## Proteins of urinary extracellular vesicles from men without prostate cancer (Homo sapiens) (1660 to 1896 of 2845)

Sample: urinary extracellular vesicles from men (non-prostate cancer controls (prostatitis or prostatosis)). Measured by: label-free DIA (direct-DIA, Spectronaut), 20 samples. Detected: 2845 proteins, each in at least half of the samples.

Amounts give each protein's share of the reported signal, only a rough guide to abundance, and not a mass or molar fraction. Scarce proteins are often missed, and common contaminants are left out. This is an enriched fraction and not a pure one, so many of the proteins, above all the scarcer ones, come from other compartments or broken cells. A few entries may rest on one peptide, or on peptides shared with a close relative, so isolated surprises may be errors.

| Symbol | Accession | Protein | Amount (ppm) | Known location |
| --- | --- | --- | --- | --- |
| CFHR3 | Q02985 | Complement factor H-related protein 3 | 120 | secreted |
| ACAT1 | P24752 | Acetyl-CoA acetyltransferase, mitochondrial | 120 | mitochondrion |
| ACADM | P11310 | Medium-chain specific acyl-CoA dehydrogenase, mitochondrial | 120 | mitochondrion |
| VSIG4 | Q9Y279 | V-set and immunoglobulin domain-containing protein 4 | 120 | membrane |
| ENPP7 | Q6UWV6 | Ectonucleotide pyrophosphatase/phosphodiesterase family member 7 | 120 | cell membrane |
| PMM2 | O15305 | Phosphomannomutase 2 | 120 | cytoplasm |
| LAMA3 | Q16787 | Laminin subunit alpha-3 | 120 | secreted and extracellular space |
| SNX2 | O60749 | Sorting nexin-2 | 120 | early endosome membrane and cell projection |
| FUT6 | P51993 | 4-galactosyl-N-acetylglucosaminide 3-alpha-L-fucosyltransferase FUT6 | 120 | Golgi and secreted |
| ALAD | P13716 | Delta-aminolevulinic acid dehydratase | 120 | cytoplasm and cytosol |
| RPS4X | P62701 | Small ribosomal subunit protein eS4, X isoform | 120 | cytoplasm and nucleus |
| UFC1 | Q9Y3C8 | Ubiquitin-fold modifier-conjugating enzyme 1 | 120 |  |
| PAICS | P22234 | Bifunctional phosphoribosylaminoimidazole carboxylase/phosphoribosylaminoimidazole succinocarboxamide synthetase | 120 |  |
| BAIAP2L1 | Q9UHR4 | BAR/IMD domain-containing adapter protein 2-like 1 | 120 | cytoplasm and cytoskeleton |
| NANS | Q9NR45 | N-acetylneuraminate-9-phosphate synthase | 120 |  |
| GMPPA | Q96IJ6 | Mannose-1-phosphate guanylyltransferase regulatory subunit alpha | 120 | cytoplasm |
| NTM | B7Z1Z5 | Neurotrimin | 120 |  |
| RHPN2 | Q8IUC4 | Rhophilin-2 | 120 | cytoplasm and perinuclear region |
| ARHGEF10L | Q9HCE6 | Rho guanine nucleotide exchange factor 10-like protein | 120 | cytoplasm |
| AGRP | O00253 | Agouti-related protein | 120 | secreted and Golgi |
| HEBP1 | Q9NRV9 | Heme-binding protein 1 | 120 | cytoplasm |
| RPSA | P08865 | Small ribosomal subunit protein uS2 | 120 | cell membrane and cytoplasm |
| PRSS23 | O95084 | Serine protease 23 | 120 | secreted |
| TBC1D24 | Q9ULP9 | TBC1 domain family member 24 | 120 | cell membrane and cytoplasm |
| CAST | A0A0C4DGB5 | Calpastatin | 120 |  |
| COPS3 | Q9UNS2 | COP9 signalosome complex subunit 3 | 120 | cytoplasm and nucleus |
| MYO5B/MYO5A | Q9ULV0 | Unconventional myosin-Vb | 120 | cytoplasm |
| GLRX3 | O76003 | Glutaredoxin-3 | 120 | cytoplasm and cytosol |
| KIF5B | P33176 | Kinesin-1 heavy chain | 120 | cytoplasm and cytoskeleton |
| NPNT | Q6UXI9 | Nephronectin | 120 | secreted and extracellular space |
| CD300LG | Q6UXG3 | CMRF35-like molecule 9 | 120 | apical cell membrane and basolateral cell membrane |
| NTN4 | Q9HB63 | Netrin-4 | 120 | secreted and extracellular space |
| AIF1L | Q9BQI0 | Allograft inflammatory factor 1-like | 120 | cytoplasm and cytoskeleton |
| SERBP1 | Q8NC51 | SERPINE1 mRNA-binding protein 1 | 120 | cytoplasm and nucleus |
| RPL3 | P39023 | Large ribosomal subunit protein uL3 | 120 | nucleus and nucleolus |
| SERINC1 | Q9NRX5 | Serine incorporator 1 | 120 | endoplasmic reticulum |
| RPS3A | P61247 | Small ribosomal subunit protein eS1 | 120 | cytoplasm and nucleus |
| SLC5A8 | Q8N695 | Sodium-coupled monocarboxylate transporter 1 | 120 | apical cell membrane |
| PITPNB | P48739 | Phosphatidylinositol transfer protein beta isoform | 120 | Golgi and endoplasmic reticulum |
| CCN3 | P48745 | CCN family member 3 | 120 | secreted and cytoplasm |
| CYB561 | P49447 | Transmembrane ascorbate-dependent reductase CYB561 | 120 | cytoplasmic vesicle and secretory vesicle |
| AARS1 | P49588 | Alanine--tRNA ligase, cytoplasmic | 120 | cytoplasm and nucleus |
| IMPA1 | P29218 | Inositol monophosphatase 1 | 120 | cytoplasm |
| DPYSL2 | Q16555 | Dihydropyrimidinase-related protein 2 | 120 | cytoplasm and cytosol |
| SOD2 | P04179 | Superoxide dismutase [Mn], mitochondrial | 120 | mitochondrion |
| PYM1 | Q9BRP8 | Partner of Y14 and mago | 120 | cytoplasm and nucleus |
| NRXN3 | Q9Y4C0 | Neurexin-3 | 120 | presynaptic cell membrane |
| PCK2 | Q16822 | Phosphoenolpyruvate carboxykinase [GTP], mitochondrial | 120 | mitochondrion |
| TXNDC5 | Q8NBS9 | Thioredoxin domain-containing protein 5 | 120 | endoplasmic reticulum |
| PTN | P21246 | Pleiotrophin | 120 | secreted |
| DUSP3 | P51452 | Dual specificity protein phosphatase 3 | 120 | nucleus and cytoplasm |
| MPI | P34949 | Mannose-6-phosphate isomerase | 120 | cytoplasm |
| ATP6V0C | P27449 | V-type proton ATPase 16 kDa proteolipid subunit c | 120 | cytoplasmic vesicle and clathrin-coated vesicle membrane |
| PPM1H | Q9ULR3 | Protein phosphatase 1H | 120 | nucleus and cytoplasm |
| PLXNB2 | O15031 | Plexin-B2 | 120 | cell membrane |
| HSPA4 | P34932 | Heat shock 70 kDa protein 4 | 120 | cytoplasm |
| VLDLR | P98155 | Very low-density lipoprotein receptor | 120 | cell membrane and membrane |
| SEPHS2 | Q99611 | Selenide, water dikinase 2 | 120 |  |
| SEPTIN11 | Q9NVA2 | Septin-11 | 120 | cytoplasm and cytoskeleton |
| HYOU1 | Q9Y4L1 | Hypoxia up-regulated protein 1 | 120 | endoplasmic reticulum |
| NIBAN2 | Q96TA1 | Protein Niban 2 | 120 | cytoplasm and cytosol |
| SARS1 | P49591 | Serine--tRNA ligase, cytoplasmic | 120 | cytoplasm and nucleus |
| CANX | P27824 | Calnexin | 120 | endoplasmic reticulum and mitochondrion |
| IQGAP2 | Q13576 | Ras GTPase-activating-like protein IQGAP2 | 120 |  |
| CRYZL1 | O95825 | Quinone oxidoreductase-like protein 1 | 120 | early endosome |
| FGF9 | P31371 | Fibroblast growth factor 9 | 120 | secreted |
| ADGRL2 | O95490 | Adhesion G protein-coupled receptor L2 | 120 | postsynaptic cell membrane |
| PGCKA1 | Q8IY42 | PDCD10 and GCKIII kinases-associated protein 1 | 120 | cell membrane |
| MAT2B | Q9NZL9 | Methionine adenosyltransferase 2 subunit beta | 120 |  |
| PGA3 | P0DJD8 | Pepsin A-3 | 120 | secreted |
| SLC34A1 | Q06495 | Sodium-dependent phosphate transport protein 2A | 120 | apical cell membrane and cell membrane |
| SLK | Q9H2G2 | STE20-like serine/threonine-protein kinase | 120 | cytoplasm |
| FAT2 | Q9NYQ8 | Protocadherin Fat 2 | 120 | cell membrane and cell junction |
| PDCD1LG2 | Q9BQ51 | Programmed cell death 1 ligand 2 | 120 | secreted and endomembrane system |
| TPD52 | P55327 | Tumor protein D52 | 120 |  |
| PDGFRB | P09619 | Platelet-derived growth factor receptor beta | 120 | cell membrane and cytoplasmic vesicle |
| SH3BP4 | Q9P0V3 | SH3 domain-binding protein 4 | 120 | membrane and clathrin-coated pit |
| PRSS22 | Q9GZN4 | Brain-specific serine protease 4 | 120 | secreted |
| ALDH4A1 | P30038 | Delta-1-pyrroline-5-carboxylate dehydrogenase, mitochondrial | 120 | mitochondrion |
| GP5 | P40197 | Platelet glycoprotein V | 120 | membrane |
| MACROH2A1 | O75367 | Core histone macro-H2A.1 | 110 | nucleus and chromosome |
| PRKCD | Q05655 | Protein kinase C delta type | 110 | cytoplasm and perinuclear region |
| CDC37 | Q16543 | Hsp90 co-chaperone Cdc37 | 110 | cytoplasm |
| KIRREL1 | Q96J84 | Kin of IRRE-like protein 1 | 110 | cell membrane |
| FURIN | P09958 | Furin | 110 | Golgi and cell membrane |
| CALB1 | P05937 | Calbindin | 110 |  |
| CACYBP | Q9HB71 | Calcyclin-binding protein | 110 | nucleus and cytoplasm |
| IGHV2-26 | A0A0B4J1V2 | Immunoglobulin heavy variable 2-26 | 110 | secreted and cell membrane |
| FNBP1L | Q5T0N5 | Formin-binding protein 1-like | 110 | cytoplasm and cytoskeleton |
| PPP3CA | Q08209 | Protein phosphatase 3 catalytic subunit alpha | 110 | cytoplasm and cell membrane |
| PADI4 | Q9UM07 | Protein-arginine deiminase type-4 | 110 | cytoplasm and nucleus |
| GALK2 | Q01415 | N-acetylgalactosamine kinase | 110 |  |
| SFN | P31947 | 14-3-3 protein sigma | 110 | cytoplasm and nucleus |
| TOM1 | O60784 | Target of Myb1 membrane trafficking protein | 110 | cytoplasm and endosome membrane |
| STK11 | Q15831 | Serine/threonine-protein kinase STK11 | 110 | nucleus and cytoplasm |
| PCTP | Q9UKL6 | Phosphatidylcholine transfer protein | 110 | cytoplasm |
| LYVE1 | Q9Y5Y7 | Lymphatic vessel endothelial hyaluronic acid receptor 1 | 110 | cell membrane |
| FXYD2 | P54710 | Sodium/potassium-transporting ATPase subunit gamma | 110 | membrane |
| RAB12 | Q6IQ22 | Ras-related protein Rab-12 | 110 | recycling endosome membrane and lysosome |
| RHEB | Q15382 | GTP-binding protein Rheb | 110 | endomembrane system and lysosome |
| CHST3 | Q7LGC8 | Carbohydrate sulfotransferase 3 | 110 | Golgi |
| ACY3 | Q96HD9 | N-acyl-aromatic-L-amino acid amidohydrolase (carboxylate-forming) | 110 | apical cell membrane and cytoplasm |
| MTAP | Q13126 | S-methyl-5'-thioadenosine phosphorylase | 110 | cytoplasm and nucleus |
| APOC2 | P02655 | Apolipoprotein C-II | 110 | secreted |
| KIAA1549 | Q9HCM3 | UPF0606 protein KIAA1549 | 110 | membrane and cell projection |
| KRIT1 | O00522 | Krev interaction trapped protein 1 | 110 | cytoplasm and cytoskeleton |
| RAB23 | Q9ULC3 | Ras-related protein Rab-23 | 110 | cell membrane and cytoplasm |
| IL6R | P08887 | Interleukin-6 receptor subunit alpha | 110 | cell membrane and secreted |
| MPO | P05164 | Myeloperoxidase | 110 | lysosome |
| PSMD13 | Q9UNM6 | 26S proteasome non-ATPase regulatory subunit 13 | 110 |  |
| PRKAB1 | Q9Y478 | 5'-AMP-activated protein kinase subunit beta-1 | 110 |  |
| LMAN1 | P49257 | Protein ERGIC-53 | 110 | endoplasmic reticulum and Golgi |
| PDGFD | Q9GZP0 | Platelet-derived growth factor D | 110 | secreted |
| VPS9D1 | Q9Y2B5 | VPS9 domain-containing protein 1 | 110 |  |
| SMIM1 | B2RUZ4 | Small integral membrane protein 1 | 110 | cell membrane |
| SLC25A3 | Q00325 | Solute carrier family 25 member 3 | 110 | mitochondrion |
| LILRB2 | A0A0G2JNH0 | Leukocyte immunoglobulin like receptor B2 | 110 |  |
| LRP11 | Q86VZ4 | Low-density lipoprotein receptor-related protein 11 | 110 | membrane |
| SIRPB1 | Q5TFQ8 | Signal-regulatory protein beta-1 isoform 3 | 110 | membrane |
| LAMB1 | P07942 | Laminin subunit beta-1 | 110 | secreted and extracellular space |
| RPS3 | P23396 | Small ribosomal subunit protein uS3 | 110 | cytoplasm and nucleus |
| ARSL | P51690 | Arylsulfatase L | 110 | Golgi |
| CIAO1 | O76071 | Probable cytosolic iron-sulfur protein assembly protein CIAO1 | 110 | cytoplasm |
| PROS1 | P07225 | Vitamin K-dependent protein S | 110 | secreted |
| ARSK | Q6UWY0 | Arylsulfatase K | 110 | secreted and lysosome |
| STX12 | Q86Y82 | Syntaxin-12 | 110 | endosome membrane and Golgi |
| PDIA6 | Q15084 | Protein disulfide-isomerase A6 | 110 | endoplasmic reticulum and cell membrane |
| JAG1 | P78504 | Protein jagged-1 | 110 | membrane and cell membrane |
| HDHD2 | Q9H0R4 | Haloacid dehalogenase-like hydrolase domain-containing protein 2 | 110 |  |
| ICOSLG | O75144 | ICOS ligand | 110 | cell membrane |
| TSN | Q15631 | Translin | 110 | cytoplasm and nucleus |
| FOLH1 | Q04609 | Glutamate carboxypeptidase 2 | 110 | cell membrane and cytoplasm |
| CNTFR | P26992 | Ciliary neurotrophic factor receptor subunit alpha | 110 | cell membrane |
| TIMP3 | P35625 | Metalloproteinase inhibitor 3 | 110 | secreted and extracellular space |
| NAMPT | P43490 | Nicotinamide phosphoribosyltransferase | 110 | nucleus and cytoplasm |
| SLC5A11 | Q8WWX8 | Sodium/myo-inositol cotransporter 2 | 110 | membrane and apical cell membrane |
| CIB1 | Q99828 | Calcium and integrin-binding protein 1 | 110 | membrane and cell membrane |
| ORM1 | P02763 | Alpha-1-acid glycoprotein 1 | 110 | secreted |
| CHMP4C | Q96CF2 | Charged multivesicular body protein 4c | 110 | cytoplasm and cytosol |
| LGI2 | Q8N0V4 | Leucine-rich repeat LGI family member 2 | 110 | secreted |
| PPP1CC | P36873 | Serine/threonine-protein phosphatase PP1-gamma catalytic subunit | 110 | cytoplasm and nucleus |
| C6orf120 | Q7Z4R8 | UPF0669 protein C6orf120 | 110 | secreted |
| DNM2 | P50570 | Dynamin-2 | 110 | cytoplasm and cytoskeleton |
| DNAJC3 | Q13217 | DnaJ homolog subfamily C member 3 | 110 | endoplasmic reticulum |
| PSMC5 | P62195 | 26S proteasome regulatory subunit 8 | 110 | cytoplasm and nucleus |
| VEGFA | A2A2V4 | Vascular permeability factor | 110 |  |
| CST6 | Q15828 | Cystatin-M | 110 | secreted |
| JMJD8 | Q96S16 | JmjC domain-containing protein 8 | 110 | endoplasmic reticulum and cytoplasm |
| KIT | P10721 | Mast/stem cell growth factor receptor Kit | 110 | cell membrane and cytoplasm |
| COASY | Q13057 | Bifunctional coenzyme A synthase | 110 | cytoplasm and mitochondrion |
| MVB12B | Q9H7P6 | Multivesicular body subunit 12B | 110 | endosome and late endosome membrane |
| FH | P07954 | Fumarate hydratase, mitochondrial | 110 | mitochondrion and cytoplasm |
| IGHV1-45 | A0A0A0MS14 | Immunoglobulin heavy variable 1-45 | 110 | secreted and cell membrane |
| CRELD1 | A0A669KAV0 | protein disulfide-isomerase | 110 |  |
| C1QTNF5 | Q9BXJ0 | Complement C1q tumor necrosis factor-related protein 5 | 110 | secreted |
| HAVCR2 | Q8TDQ0 | Hepatitis A virus cellular receptor 2 | 110 | cell membrane and cell junction |
| NCAN | O14594 | Neurocan core protein | 110 | secreted |
| LAMA5 | O15230 | Laminin subunit alpha-5 | 110 | secreted and extracellular space |
| PYGB | P11216 | Glycogen phosphorylase, brain form | 110 |  |
| GALNT1 | Q10472 | Polypeptide N-acetylgalactosaminyltransferase 1 | 110 | Golgi and secreted |
| LPP | Q93052 | Lipoma-preferred partner | 110 | nucleus and cytoplasm |
| CD300A | Q9UGN4 | CMRF35-like molecule 8 | 110 | cell membrane |
| FOLR2 | P14207 | Folate receptor beta | 110 | cell membrane and secreted |
| GNPNAT1 | Q96EK6 | Glucosamine 6-phosphate N-acetyltransferase | 110 | Golgi and endosome membrane |
| AP2B1 | P63010 | AP-2 complex subunit beta | 110 | cell membrane and membrane |
| HAGH | Q16775 | Hydroxyacylglutathione hydrolase, mitochondrial | 110 | mitochondrion and cytoplasm |
| ENSA | O43768 | Alpha-endosulfine | 110 | cytoplasm |
| NUDT4 | Q9NZJ9 | Diphosphoinositol polyphosphate phosphohydrolase 2 | 110 | cytoplasm |
| F13B | P05160 | Coagulation factor XIII B chain | 110 | secreted |
| GPR180 | Q86V85 | Integral membrane protein GPR180 | 110 | membrane |
| PVR | P15151 | Poliovirus receptor | 110 | cell membrane and secreted |
| EIF2S1 | P05198 | Eukaryotic translation initiation factor 2 subunit 1 | 110 | cytoplasm and stress granule |
| DDR2 | Q16832 | Discoidin domain-containing receptor 2 | 110 | cell membrane |
| ARPC1A | Q92747 | Actin-related protein 2/3 complex subunit 1A | 110 | cytoplasm and cytoskeleton |
| VWA7 | Q9Y334 | von Willebrand factor A domain-containing protein 7 | 110 | secreted |
| FAM171A1 | Q5VUB5 | Protein FAM171A1 | 110 | cell membrane |
| PPM1L | Q5SGD2 | Protein phosphatase 1L | 110 | membrane |
| C6 | P13671 | Complement component C6 | 110 | secreted and target cell membrane |
| HSPH1 | Q92598 | Heat shock protein 105 kDa | 110 | cytoplasm |
| IGLV3-27 | P01718 | Immunoglobulin lambda variable 3-27 | 110 | secreted and cell membrane |
| HPCAL1 | P37235 | Hippocalcin-like protein 1 | 110 | membrane |
| VGF | O15240 | Neurosecretory protein VGF | 110 | secreted and cytoplasmic vesicle |
| HS1BP3 | Q53T59 | HCLS1-binding protein 3 | 110 |  |
| IGLV5-37 | A0A075B6J1 | Immunoglobulin lambda variable 5-37 | 110 | secreted and cell membrane |
| DSC2 | Q02487 | Desmocollin-2 | 110 | cell membrane and cell junction |
| RPS6KA1 | Q15418 | Ribosomal protein S6 kinase alpha-1 | 110 | nucleus and cytoplasm |
| CD248 | Q9HCU0 | Endosialin | 100 | membrane |
| MIEN1 | Q9BRT3 | Migration and invasion enhancer 1 | 100 | cytoplasm and cytosol |
| H0YJW9 | H0YJW9 | Uncharacterized protein | 100 |  |
| CDH15 | P55291 | Cadherin-15 | 100 | cell membrane |
| NUDT5 | Q9UKK9 | ADP-sugar pyrophosphatase | 100 | nucleus |
| TLN1 | Q9Y490 | Talin-1 | 100 | cell projection and ruffle membrane |
| CILP | O75339 | Cartilage intermediate layer protein 1 | 100 | secreted and extracellular space |
| FSTL4 | Q6MZW2 | Follistatin-related protein 4 | 100 | secreted |
| IDNK | Q5T6J7 | Probable gluconokinase | 100 |  |
| NACA | E9PAV3 | Nascent polypeptide-associated complex subunit alpha, muscle-specific form | 100 | cytoplasm and nucleus |
| ERP44 | Q9BS26 | Endoplasmic reticulum resident protein 44 | 100 | endoplasmic reticulum |
| CRIP1 | P50238 | Cysteine-rich protein 1 | 100 |  |
| LBP | P18428 | Lipopolysaccharide-binding protein | 100 | secreted and cytoplasmic granule membrane |
| TUBB2A/TUBB2B | Q13885 | Tubulin beta-2A chain | 100 | cytoplasm and cytoskeleton |
| PSMD10 | O75832 | 26S proteasome non-ATPase regulatory subunit 10 | 100 | cytoplasm and nucleus |
| GFPT1 | Q06210 | Glutamine--fructose-6-phosphate aminotransferase [isomerizing] 1 | 100 |  |
| NCKAP1 | Q9Y2A7 | Nck-associated protein 1 | 100 | cell membrane and cell projection |
| MST1 | P26927 | Hepatocyte growth factor-like protein | 100 | secreted |
| TMEM63A | O94886 | Mechanosensitive cation channel TMEM63A | 100 | lysosome and early endosome membrane |
| FTH1 | P02794 | Ferritin heavy chain | 100 | cytoplasm and lysosome |
| PRKCA | P17252 | Protein kinase C alpha type | 100 | cytoplasm and cell membrane |
| ZMPSTE24 | O75844 | CAAX prenyl protease 1 homolog | 100 | endoplasmic reticulum and nucleus |
| ITGB8 | P26012 | Integrin beta-8 | 100 | cell membrane |
| HGFAC | Q04756 | Hepatocyte growth factor activator serine protease | 100 | secreted |
| COL1A1 | P02452 | Collagen alpha-1(I) chain | 100 | secreted and extracellular space |
| PGM3 | O95394 | Phosphoacetylglucosamine mutase | 100 |  |
| KRT18 | P05783 | Keratin, type I cytoskeletal 18 | 100 | nucleus and cytoplasm |
| PLTP | P55058 | Phospholipid transfer protein | 100 | secreted and nucleus |
| HNRNPDL | O14979 | Heterogeneous nuclear ribonucleoprotein D-like | 100 | nucleus and cytoplasm |
| NUDT1 | P36639 | Oxidized purine nucleoside triphosphate hydrolase | 100 | cytoplasm and cytosol |
| BANF1 | O75531 | Barrier-to-autointegration factor | 100 | nucleus and chromosome |
| EFNA2 | O43921 | Ephrin-A2 | 100 | cell membrane |
| PSMD11 | O00231 | 26S proteasome non-ATPase regulatory subunit 11 | 100 | nucleus and cytoplasm |
| A0A087WZR4 | A0A087WZR4 |  | 100 |  |
| AFMID | Q63HM1 | Kynurenine formamidase | 100 | cytoplasm and cytosol |
| SLC13A1 | Q9BZW2 | Solute carrier family 13 member 1 | 100 | apical cell membrane |
| NELL1 | Q92832 | Protein kinase C-binding protein NELL1 | 100 | cytoplasm and nucleus |
| GCLC | A0A2R8YEL6 | Glutamate--cysteine ligase | 100 |  |
| AGAP5/AGAP11/AGAP1 | A6NIR3 | Arf-GAP with GTPase, ANK repeat and PH domain-containing protein 5 | 100 |  |
| HSPA13 | P48723 | Heat shock 70 kDa protein 13 | 100 | microsome and endoplasmic reticulum |
| MOCS2 | O96033 | Molybdopterin synthase sulfur carrier subunit | 100 | cytoplasm and cytosol |
| MT1H | P80294 | Metallothionein-1H | 100 |  |
| NSF | P46459 | Vesicle-fusing ATPase | 100 | cytoplasm |
| TPM4 | P67936 | Tropomyosin alpha-4 chain | 100 | cytoplasm and cytoskeleton |
| PELI2 | Q9HAT8 | E3 ubiquitin-protein ligase pellino homolog 2 | 100 |  |
| KALRN | O60229 | Kalirin | 100 | cytoplasm and cytoskeleton |
| NCAM2 | O15394 | Neural cell adhesion molecule 2 | 100 | cell membrane |
| NUCB2 | P80303 | Nucleobindin-2 | 100 | Golgi and membrane |
| RTCB | Q9Y3I0 | RNA-splicing ligase RtcB homolog | 100 | nucleus and cytoplasm |
| SLIT2 | O94813 | Slit homolog 2 protein | 100 | secreted |
| CRYAA | P02489 | Alpha-crystallin A chain | 100 | cytoplasm and nucleus |